## Total cell lysate proteome of rapamycin-treated atg15Δ Saccharomyces cerevisiae (rows 1–332 of 2324)

This is the whole-cell reference used to judge which proteins are selectively packed into autophagic bodies. The yeast lack the vacuolar lipase Atg15, so autophagic bodies accumulate in their vacuoles. The cells were grown in synthetic medium and treated with rapamycin, a TORC1 inhibitor that triggers autophagy. They were then converted to spheroplasts and gently homogenized to make the lysate.

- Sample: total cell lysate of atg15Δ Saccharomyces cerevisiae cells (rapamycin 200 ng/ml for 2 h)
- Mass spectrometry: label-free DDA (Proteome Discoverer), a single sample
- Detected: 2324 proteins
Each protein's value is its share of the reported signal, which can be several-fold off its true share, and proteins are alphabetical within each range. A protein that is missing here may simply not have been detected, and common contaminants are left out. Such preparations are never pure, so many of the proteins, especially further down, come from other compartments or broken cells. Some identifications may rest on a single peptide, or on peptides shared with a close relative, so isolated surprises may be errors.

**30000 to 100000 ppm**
Pyruvate kinase 1 (CDC19); Enolase 2 (ENO2): usual location: cytoplasm; Pyruvate decarboxylase isozyme 1 (PDC1): usual location: cytoplasm and nucleus; Glyceraldehyde-3-phosphate dehydrogenase 3 (TDH3): usual location: cytoplasm and mitochondrion.

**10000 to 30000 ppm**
Alcohol dehydrogenase 1 (ADH1): usual location: cytoplasm; Fructose-bisphosphate aldolase (FBA1); Phosphoglycerate mutase 1 (GPM1): usual location: cytoplasm and mitochondrion; 5-methyltetrahydropteroyltriglutamate--homocysteine methyltransferase (MET6); Phosphoglycerate kinase (PGK1): usual location: cytoplasm and mitochondrion; Plasma membrane ATPase 1 (PMA1): usual location: cell membrane; Heat shock protein SSA1 (SSA1): usual location: cytoplasm and secreted; Elongation factor 1-alpha (TEF1): usual location: cytoplasm and cytoskeleton.

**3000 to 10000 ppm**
Aconitate hydratase, mitochondrial (ACO1): usual location: mitochondrion and cytoplasm; Actin (ACT1): usual location: cytoplasm and cytoskeleton; Phosphoribosylformylglycinamidine synthase (ADE6): usual location: cytoplasm; Alcohol dehydrogenase 2 (ADH2): usual location: cytoplasm; Peroxiredoxin AHP1 (AHP1): usual location: cytoplasm; Potassium-activated aldehyde dehydrogenase, mitochondrial (ALD4): usual location: mitochondrion; Magnesium-activated aldehyde dehydrogenase, cytosolic (ALD6): usual location: cytoplasm; Small ribosomal subunit protein RACK1 (ASC1): usual location: cytoplasm.
Protein BMH1 (BMH1); Peptidyl-prolyl cis-trans isomerase (CPR1): usual location: cytoplasm and nucleus; Carboxypeptidase S (CPS1): usual location: vacuole; Elongation factor 2 (EFT1): usual location: cytoplasm; Fatty acid synthase subunit beta (FAS1); Fatty acid synthase subunit alpha (FAS2); NADP-specific glutamate dehydrogenase 1 (GDH1); Glutamate synthase [NADH] (GLT1).
6-phosphogluconate dehydrogenase, decarboxylating 1 (GND1): usual location: cytoplasm; ATP-dependent molecular chaperone HSC82 (HSC82): usual location: cytoplasm and mitochondrion; Heat shock protein 26 (HSP26); Ketol-acid reductoisomerase, mitochondrial (ILV5): usual location: mitochondrion; Inorganic pyrophosphatase (IPP1): usual location: cytoplasm; Homocysteine/cysteine synthase (MET17): usual location: cytoplasm; Glucose-6-phosphate isomerase (PGI1): usual location: cytoplasm and cytosol; Non-selective voltage-gated ion channel 1 (POR1): usual location: mitochondrion.
Large ribosomal subunit protein eL18A (RPL18A): usual location: cytoplasm; Large ribosomal subunit protein uL3 (RPL3): usual location: cytoplasm; Large ribosomal subunit protein uL4A (RPL4A): usual location: cytoplasm and nucleus; Large ribosomal subunit protein uL4B (RPL4B): usual location: cytoplasm and nucleus; Large ribosomal subunit protein uL30A (RPL7A): usual location: cytoplasm; Large ribosomal subunit protein eL8A (RPL8A): usual location: cytoplasm; Small ribosomal subunit protein eS1B (RPS1B): usual location: cytoplasm; Small ribosomal subunit protein uS3 (RPS3): usual location: cytoplasm.
Small ribosomal subunit protein eS4B (RPS4B): usual location: cytoplasm; Small ribosomal subunit protein eS6A (RPS6A): usual location: cytoplasm and nucleus; Adenosylhomocysteinase (SAH1); Serine hydroxymethyltransferase, cytosolic (SHM2): usual location: cytoplasm; Superoxide dismutase [Cu-Zn] (SOD1): usual location: cytoplasm and mitochondrion; Ribosome-associated molecular chaperone SSB1 (SSB1): usual location: cytoplasm; Triosephosphate isomerase (TPI1); Peroxiredoxin TSA1 (TSA1): usual location: cytoplasm.
Multifunctional protein URA2 (URA2): usual location: cytoplasm; V-type proton ATPase catalytic subunit A (VMA1): usual location: vacuole; Elongation factor 3A (YEF3): usual location: cytoplasm and cytosol.

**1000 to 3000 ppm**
Acetyl-CoA carboxylase (ACC1): usual location: cytoplasm and endoplasmic reticulum; Adenylosuccinate synthetase (ADE12): usual location: cytoplasm; Adenylosuccinate lyase (ADE13); Bifunctional purine biosynthesis protein ADE17 (ADE17): usual location: cytoplasm and cytosol; C-1-tetrahydrofolate synthase, cytoplasmic (ADE3): usual location: cytoplasm and nucleus; Bifunctional purine biosynthetic protein ADE5,7 (ADE57): usual location: cytoplasm; Adenylate kinase (ADK1): usual location: cytoplasm and cytosol; Alanine--tRNA ligase, mitochondrial (ALA1): usual location: cytoplasm and mitochondrion; Vacuolar aminopeptidase 1 (APE1): usual location: vacuole; Aminopeptidase Y (APE3): usual location: vacuole; ADP-ribosylation factor 1 (ARF1): usual location: Golgi; Argininosuccinate synthase (ARG1): usual location: cytoplasm; Argininosuccinate lyase (ARG4); Protein ARG5,6, mitochondrial (ARG5,6): usual location: mitochondrion; Pentafunctional AROM polypeptide (ARO1): usual location: cytoplasm; Aromatic/aminoadipate aminotransferase 1 (ARO8): usual location: cytoplasm; ATP synthase subunit alpha, mitochondrial (ATP1): usual location: mitochondrion; ATP synthase subunit beta, mitochondrial (ATP2): usual location: mitochondrion; Elongation factor 1-gamma 1 (CAM1): usual location: cytoplasm and nucleus; Cell division control protein 48 (CDC48): usual location: microsome and endoplasmic reticulum; Leucine--tRNA ligase, cytoplasmic (CDC60): usual location: cytoplasm; Clathrin heavy chain (CHC1): usual location: cytoplasmic vesicle membrane and membrane; Citrate synthase, mitochondrial (CIT1): usual location: mitochondrion; Carbamoyl phosphate synthase arginine-specific large chain (CPA2): usual location: cytoplasm; Cystathionine gamma-lyase (CYS3): usual location: cytoplasm; Cystathionine beta-synthase (CYS4); D-2-hydroxyglutarate--pyruvate transhydrogenase DLD3 (DLD3): usual location: cytoplasm.
Aspartate--tRNA ligase, cytoplasmic (DPS1): usual location: cytoplasm; Heat shock protein SSC3, mitochondrial (ECM10): usual location: mitochondrion; Medium-chain fatty acid ethyl ester synthase/esterase 2 (EHT1); Enolase 1 (ENO1): usual location: cytoplasm; Long-chain-fatty-acid--CoA ligase 1 (FAA1): usual location: lipid droplet and cell membrane; Major capsid protein (gag): usual location: virion; NADP-specific glutamate dehydrogenase 2 (GDH3); Glucokinase-1 (GLK1); Glutamine synthetase (GLN1): usual location: cytoplasm; Glutamine--tRNA ligase (GLN4); Glycerol-1-phosphate phosphohydrolase 1 (GPP1): usual location: cytoplasm and nucleus; Glycine--tRNA ligase 1, mitochondrial (GRS1): usual location: cytoplasm and mitochondrion; GMP synthase [glutamine-hydrolyzing] (GUA1): usual location: cytoplasm and cytosol; Glutamate--tRNA ligase, cytoplasmic (GUS1): usual location: cytoplasm and mitochondrion; Histidine biosynthesis trifunctional protein (HIS4); Aspartate-semialdehyde dehydrogenase (HOM2): usual location: cytoplasm and cytosol; Homoserine dehydrogenase (HOM6); Heat shock protein 104 (HSP104): usual location: cytoplasm and nucleus; Heat shock protein 60, mitochondrial (HSP60): usual location: mitochondrion; Histone H2B.1 (HTB1): usual location: nucleus and chromosome; Hexokinase-1 (HXK1); Eukaryotic translation initiation factor 5A-1 (HYP2): usual location: cytoplasm; Isocitrate dehydrogenase [NAD] subunit 1, mitochondrial (IDH1): usual location: mitochondrion; Isocitrate dehydrogenase [NADP], mitochondrial (IDP1): usual location: mitochondrion; Isoleucine--tRNA ligase, cytoplasmic (ILS1): usual location: cytoplasm; Acetolactate synthase catalytic subunit, mitochondrial (ILV2): usual location: mitochondrion; Dihydroxy-acid dehydratase, mitochondrial (ILV3): usual location: mitochondrion.
Inosine-5'-monophosphate dehydrogenase 3 (IMD3): usual location: cytoplasm; Endoplasmic reticulum chaperone BiP (KAR2): usual location: endoplasmic reticulum; Lysine--tRNA ligase, cytoplasmic (KRS1): usual location: cytoplasm; 3-isopropylmalate dehydratase (LEU1); 2-isopropylmalate synthase (LEU4): usual location: cytoplasm and mitochondrion; Dihydrolipoyl dehydrogenase, mitochondrial (LPD1): usual location: mitochondrion; Sphingolipid long chain base-responsive protein LSP1 (LSP1): usual location: cytoplasm and cell cortex; Homoisocitrate dehydrogenase, mitochondrial (LYS12): usual location: mitochondrion; L-2-aminoadipate reductase (LYS2); Homocitrate synthase, cytosolic isozyme (LYS20): usual location: cytoplasm; Homocitrate synthase, mitochondrial (LYS21): usual location: mitochondrion; Saccharopine dehydrogenase [NADP(+), L-glutamate-forming] (LYS9); Sulfite reductase [NADPH] subunit beta (MET5): usual location: cytoplasm; NADPH dehydrogenase 2 (OYE2): usual location: cytoplasm and nucleus; Polyadenylate-binding protein, cytoplasmic and nuclear (PAB1): usual location: cytoplasm and nucleus; Protein disulfide-isomerase (PDI1): usual location: endoplasmic reticulum; Saccharopepsin (PEP4): usual location: vacuole; ADP,ATP carrier protein 2 (PET9): usual location: mitochondrion; ATP-dependent 6-phosphofructokinase subunit alpha (PFK1): usual location: cytoplasm and mitochondrion; ATP-dependent 6-phosphofructokinase subunit beta (PFK2): usual location: cytoplasm and mitochondrion; 4-nitrophenylphosphatase (PHO13); Sphingolipid long chain base-responsive protein PIL1 (PIL1): usual location: lipid droplet; Cerevisin (PRB1): usual location: vacuole; Pyrroline-5-carboxylate reductase (PRO3); Mannose-1-phosphate guanyltransferase (PSA1): usual location: cytoplasm; Pyruvate carboxylase 1 (PYC1): usual location: cytoplasm; Cytochrome b-c1 complex subunit 2, mitochondrial (QCR2): usual location: mitochondrion.
Ribonucleoside-diphosphate reductase small chain 2 (RNR4): usual location: nucleus; Large ribosomal subunit protein uL16 (RPL10): usual location: cytoplasm; Large ribosomal subunit protein uL5B (RPL11B): usual location: cytoplasm and nucleus; Large ribosomal subunit protein uL11A (RPL12A): usual location: cytoplasm; Large ribosomal subunit protein eL13B (RPL13B): usual location: cytoplasm; Large ribosomal subunit protein eL14A (RPL14A): usual location: cytoplasm; Large ribosomal subunit protein eL15A (RPL15A): usual location: cytoplasm; Large ribosomal subunit protein uL13A (RPL16A): usual location: cytoplasm; Large ribosomal subunit protein uL22A (RPL17A): usual location: cytoplasm; Large ribosomal subunit protein eL19A (RPL19A): usual location: cytoplasm; Large ribosomal subunit protein uL1A (RPL1A): usual location: cytoplasm; Large ribosomal subunit protein eL20B (RPL20B): usual location: cytoplasm; Large ribosomal subunit protein eL21A (RPL21A): usual location: cytoplasm; Large ribosomal subunit protein uL24B (RPL26B): usual location: cytoplasm; Large ribosomal subunit protein eL27A (RPL27A): usual location: cytoplasm; Large ribosomal subunit protein uL15 (RPL28): usual location: cytoplasm; Large ribosomal subunit protein uL2B (RPL2B): usual location: cytoplasm; Large ribosomal subunit protein eL30 (RPL30): usual location: cytoplasm; Large ribosomal subunit protein eL31A (RPL31A): usual location: cytoplasm; Large ribosomal subunit protein eL32 (RPL32): usual location: cytoplasm; Large ribosomal subunit protein eL33A (RPL33A): usual location: cytoplasm; Large ribosomal subunit protein uL29A (RPL35A): usual location: cytoplasm; Large ribosomal subunit protein uL18 (RPL5): usual location: cytoplasm and nucleus; Large ribosomal subunit protein eL6A (RPL6A): usual location: cytoplasm; Large ribosomal subunit protein uL6A (RPL9A): usual location: cytoplasm; Large ribosomal subunit protein uL10 (RPP0): usual location: cytoplasm; Small ribosomal subunit protein uS2A (RPS0A): usual location: cytoplasm.
Small ribosomal subunit protein uS2B (RPS0B): usual location: cytoplasm; Small ribosomal subunit protein uS17B (RPS11B): usual location: cytoplasm; Small ribosomal subunit protein eS12 (RPS12): usual location: cytoplasm; Small ribosomal subunit protein uS15 (RPS13): usual location: cytoplasm; Small ribosomal subunit protein uS11A (RPS14A): usual location: cytoplasm and nucleus; Small ribosomal subunit protein uS9A (RPS16A): usual location: cytoplasm; Small ribosomal subunit protein eS17B (RPS17B): usual location: cytoplasm; Small ribosomal subunit protein uS13B (RPS18B): usual location: cytoplasm; Small ribosomal subunit protein eS19A (RPS19A): usual location: cytoplasm; Small ribosomal subunit protein eS19B (RPS19B): usual location: cytoplasm; Small ribosomal subunit protein uS5 (RPS2): usual location: cytoplasm and nucleus; Small ribosomal subunit protein uS10 (RPS20): usual location: cytoplasm; Small ribosomal subunit protein uS8B (RPS22B): usual location: cytoplasm; Small ribosomal subunit protein eS24B (RPS24B): usual location: cytoplasm; Small ribosomal subunit protein eS25A (RPS25A): usual location: cytoplasm; Small ribosomal subunit protein eS27B (RPS27B): usual location: cytoplasm; Ubiquitin-ribosomal protein eS31 fusion protein (RPS31): usual location: cytoplasm and nucleus; Small ribosomal subunit protein uS7 (RPS5): usual location: cytoplasm; Small ribosomal subunit protein eS7A (RPS7A): usual location: cytoplasm and nucleus; Small ribosomal subunit protein eS8A (RPS8A): usual location: cytoplasm; Small ribosomal subunit protein uS4B (RPS9B): usual location: cytoplasm and nucleus; S-adenosylmethionine synthase 2 (SAM2); D-3-phosphoglycerate dehydrogenase 2 (SER33); Serine--tRNA ligase, cytoplasmic (SES1): usual location: cytoplasm and cytosol; Serine hydroxymethyltransferase, mitochondrial (SHM1): usual location: mitochondrion; Heat shock protein SSA2 (SSA2): usual location: cytoplasm and secreted; Import motor subunit, mitochondrial (SSC1): usual location: mitochondrion.
Heat shock protein homolog SSE1 (SSE1): usual location: cytoplasm; Ribosome-associated complex subunit SSZ1 (SSZ1): usual location: cytoplasm; Heat shock protein STI1 (STI1): usual location: cytoplasm; Transaldolase (TAL1); Glyceraldehyde-3-phosphate dehydrogenase 1 (TDH1): usual location: cytoplasm; Elongation factor 1-gamma 2 (TEF4): usual location: cytoplasm; Threonine synthase (THR4); Threonine--tRNA ligase, cytoplasmic (THS1): usual location: cytoplasm; ATP-dependent RNA helicase eIF4A (TIF1): usual location: cytoplasm; Transketolase 1 (TKL1); Tryptophan synthase (TRP5); Transposon Ty1-A Gag polyprotein (TY1A-A): usual location: cytoplasm; Transposon Ty1-NL2 Gag polyprotein (TY1A-NL2): usual location: cytoplasm; Transposon Ty1-DR4 Gag-Pol polyprotein (TY1B-DR4): usual location: cytoplasm and nucleus; Transposon Ty1-NL2 Gag-Pol polyprotein (TY1B-NL2): usual location: cytoplasm and nucleus; Transposon Ty1-PR1 Gag-Pol polyprotein (TY1B-PR1): usual location: cytoplasm and nucleus; Tyrosine--tRNA ligase, cytoplasmic (TYS1): usual location: cytoplasm and nucleus; Ubiquitin-activating enzyme E1 1 (UBA1): usual location: cytoplasm and nucleus; UTP--glucose-1-phosphate uridylyltransferase (UGP1); Valine--tRNA ligase, mitochondrial (VAS1): usual location: cytoplasm and mitochondrion; V-type proton ATPase subunit B (VMA2): usual location: vacuole; Transcriptional modulator WTM1 (WTM1): usual location: cytoplasm and nucleus.

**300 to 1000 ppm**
ADP,ATP carrier protein 3 (AAC3): usual location: mitochondrion; Aspartate aminotransferase, cytoplasmic (AAT2): usual location: cytoplasm and peroxisome; ARS-binding factor 2, mitochondrial (ABF2): usual location: mitochondrion and nucleus; Actin-binding protein (ABP1): usual location: cytoplasm and cytoskeleton; Homocitrate dehydratase, mitochondrial (ACO2): usual location: mitochondrion; Acetyl-coenzyme A synthetase 2 (ACS2): usual location: cytoplasm and nucleus; Phosphoribosylaminoimidazole carboxylase (ADE2); Alcohol dehydrogenase 3, mitochondrial (ADH3): usual location: mitochondrion; Adenosine kinase (ADO1); Aldehyde dehydrogenase [NAD(P)+] 2 (ALD3): usual location: cytoplasm; Aminopeptidase 2, mitochondrial (APE2): usual location: periplasm and cytoplasm; tRNA-aminoacylation cofactor ARC1 (ARC1): usual location: cytoplasm; Arginine biosynthesis bifunctional protein ArgJ, mitochondrial (ARG7): usual location: mitochondrion; Asparagine synthetase [glutamine-hydrolyzing] 1 (ASN1); Asparagine synthetase [glutamine-hydrolyzing] 2 (ASN2); Branched-chain-amino-acid aminotransferase, mitochondrial (BAT1): usual location: mitochondrion.
Probable kynurenine--oxoglutarate transaminase BNA3 (BNA3): usual location: cytoplasm and mitochondrion; F-actin-capping protein subunit beta (CAP2): usual location: cytoplasm and cytoskeleton; Clustered mitochondria protein 1 (CLU1): usual location: cytoplasm; Cofilin (COF1): usual location: cytoplasm and cytoskeleton; Cytochrome b-c1 complex subunit 1, mitochondrial (COR1): usual location: mitochondrion; Peptidyl-prolyl cis-trans isomerase CPR6 (CPR6): usual location: cytoplasm; Dihydroxyacetone kinase 1 (DAK1); Malate synthase 2 (DAL7): usual location: peroxisome; ATP-dependent RNA helicase DED1 (DED1): usual location: cytoplasm; Asparagine--tRNA ligase, cytoplasmic (DED81): usual location: cytoplasm and cytosol; Cys-Gly metallodipeptidase DUG1 (DUG1): usual location: cytoplasm and mitochondrion; Urea amidolyase (DUR1,2); Elongation factor 1-beta (EFB1); Acetyl-CoA acetyltransferase (ERG10): usual location: cytoplasm and cytosol; Hydroxymethylglutaryl-CoA synthase (ERG13); Farnesyl pyrophosphate synthase (ERG20).
Sterol 24-C-methyltransferase ERG6 (ERG6): usual location: microsome and mitochondrion; 1,3-beta-glucan synthase component FKS1 (FKS1): usual location: mitochondrion and cell membrane; FK506-binding protein 1 (FPR1): usual location: cytoplasm and mitochondrion; Phenylalanine--tRNA ligase beta subunit (FRS1): usual location: cytoplasm; General amino-acid permease GAP1 (GAP1): usual location: cell membrane and endoplasmic reticulum; eIF-2-alpha kinase activator GCN1 (GCN1): usual location: cytoplasm; Glycine dehydrogenase (decarboxylating), mitochondrial (GCV2): usual location: mitochondrion; Glycerol-3-phosphate dehydrogenase [NAD(+)] 1 (GPD1): usual location: cytoplasm and peroxisome; NADPH-dependent aldose reductase GRE3 (GRE3): usual location: cytoplasm and nucleus; Histone H3 (HHT1): usual location: nucleus and chromosome; ATP phosphoribosyltransferase (HIS1): usual location: cytoplasm; Protein HMF1 (HMF1): usual location: cytoplasm and nucleus; Histone H2A.2 (HTA2): usual location: nucleus and chromosome; Histone H2A.Z (HTZ1): usual location: nucleus and chromosome; Hexokinase-2 (HXK2); Isocitrate dehydrogenase [NAD] subunit 2, mitochondrial (IDH2): usual location: mitochondrion.
Isocitrate dehydrogenase [NADP] (IDP3); Acetolactate synthase small subunit, mitochondrial (ILV6): usual location: mitochondrion; Probable alcohol acetyltransferase (IMO32): usual location: mitochondrion; Importin subunit beta-4 (KAP123): usual location: cytoplasm and nucleus; Cysteine proteinase 1, mitochondrial (LAP3): usual location: cytoplasm and mitochondrion; Dihydrolipoyllysine-residue acetyltransferase component of pyruvate dehydrogenase complex, mitochondrial (LAT1): usual location: mitochondrion; Succinate--CoA ligase [ADP-forming] subunit alpha, mitochondrial (LSC1): usual location: mitochondrion; Succinate--CoA ligase [ADP-forming] subunit beta, mitochondrial (LSC2): usual location: mitochondrion; Saccharopine dehydrogenase [NAD(+), L-lysine-forming] (LYS1): usual location: peroxisome; Homoaconitase, mitochondrial (LYS4): usual location: mitochondrion; Sulfite reductase [NADPH] flavoprotein component (MET10); Sulfate adenylyltransferase (MET3): usual location: cytoplasm; Mitochondrial phosphate carrier protein (MIR1): usual location: mitochondrion; Protein MMF1, mitochondrial (MMF1): usual location: mitochondrion; Meiotic sister chromatid recombination protein 1 (MSC1); Phosphatidylglycerol/phosphatidylinositol transfer protein (NPC2): usual location: vacuole.
Obg-like ATPase 1 (OLA1): usual location: cytoplasm; Pyruvate dehydrogenase E1 component subunit alpha, mitochondrial (PDA1): usual location: mitochondrion; Pyruvate dehydrogenase E1 component subunit beta, mitochondrial (PDB1): usual location: mitochondrion; Phosphoglucomutase 2 (PGM2): usual location: cytoplasm; Lon protease homolog, mitochondrial (PIM1): usual location: mitochondrion; Protoplast secreted protein 2 (PST2): usual location: secreted; Proteasome subunit alpha type-5 (PUP2): usual location: cytoplasm and nucleus; Delta-1-pyrroline-5-carboxylate dehydrogenase, mitochondrial (PUT2): usual location: mitochondrion; Ribonucleoside-diphosphate reductase small chain 1 (RNR2): usual location: nucleus; Large ribosomal subunit protein eL15B (RPL15B): usual location: cytoplasm; Large ribosomal subunit protein uL13B (RPL16B): usual location: cytoplasm; Large ribosomal subunit protein eL22A (RPL22A): usual location: cytoplasm; Large ribosomal subunit protein uL14B (RPL23B): usual location: cytoplasm; Large ribosomal subunit protein eL24A (RPL24A): usual location: cytoplasm; Large ribosomal subunit protein uL23 (RPL25): usual location: cytoplasm; Large ribosomal subunit protein eL34B (RPL34B): usual location: cytoplasm.
Large ribosomal subunit protein eL36B (RPL36B): usual location: cytoplasm; Large ribosomal subunit protein eL38 (RPL38): usual location: cytoplasm; Large ribosomal subunit protein eL42B (RPL42B): usual location: cytoplasm; Large ribosomal subunit protein eL43A (RPL43A): usual location: cytoplasm; Small ribosomal subunit protein eS10B (RPS10B): usual location: cytoplasm; Small ribosomal subunit protein eS21A (RPS21A): usual location: cytoplasm; Small ribosomal subunit protein uS12B (RPS23B): usual location: cytoplasm; Small ribosomal subunit protein eS26B (RPS26B): usual location: cytoplasm; Small ribosomal subunit protein eS28A (RPS28A): usual location: cytoplasm; Small ribosomal subunit protein uS14A (RPS29A): usual location: cytoplasm; Fimbrin (SAC6); S-adenosylmethionine synthase 1 (SAM1); Serine/threonine-protein kinase SCH9 (SCH9); Protein SCP160 (SCP160): usual location: endoplasmic reticulum and nucleus; Phosphomannomutase (SEC53): usual location: cytoplasm; Phosphoserine aminotransferase (SER1).
Spermidine synthase SPE3 (SPE3); Suppressor protein STM1 (STM1): usual location: cytoplasm and nucleus; ATP-dependent RNA helicase SUB2 (SUB2): usual location: nucleus; Glyceraldehyde-3-phosphate dehydrogenase 2 (TDH2): usual location: cytoplasm; Eukaryotic translation initiation factor 4B (TIF3); Translationally-controlled tumor protein homolog (TMA19): usual location: cytoplasm and cytoskeleton; Alpha,alpha-trehalose-phosphate synthase [UDP-forming] 56 kDa subunit (TPS1): usual location: cytoplasm; Trehalose-phosphatase (TPS2): usual location: cytoplasm; Thioredoxin reductase 1 (TRR1): usual location: cytoplasm and mitochondrion; Thioredoxin-1 (TRX1): usual location: nucleus and cytoplasm; Thioredoxin-2 (TRX2): usual location: cytoplasm and Golgi; Trehalose synthase complex regulatory subunit TSL1 (TSL1): usual location: cytoplasm; V-type proton ATPase subunit H (VMA13): usual location: vacuole; V-type proton ATPase subunit E (VMA4): usual location: vacuole; V-type proton ATPase subunit a, vacuolar isoform (VPH1): usual location: vacuole; Probable thioesterase YBR096W (YBR096W).
NADPH-dependent alpha-keto amide reductase (YDL124W): usual location: cytoplasm and nucleus; Mitochondrial hydrolase YKR070W (YKR070W): usual location: mitochondrion; Uncharacterized protein YMR209C (YMR209C): usual location: membrane; NADP-dependent 3-hydroxy acid dehydrogenase (YMR226C): usual location: cytoplasm and nucleus; Uncharacterized protein YNL134C (YNL134C); GTP-binding protein YPT1 (YPT1): usual location: endoplasmic reticulum and Golgi; Zuotin (ZUO1): usual location: cytoplasm; Glucose-6-phosphate 1-dehydrogenase (ZWF1).

Glycolytic and fermentative enzymes, translation elongation factors, Hsp70 and Hsp90 chaperones and ribosomal proteins dominate the top of the list, as expected for yeast growing on glucose. The small heat shock protein HSP26 and the vacuolar carboxypeptidase CPS1 rank fairly high, consistent with nutrient-stress signalling after TORC1 inhibition.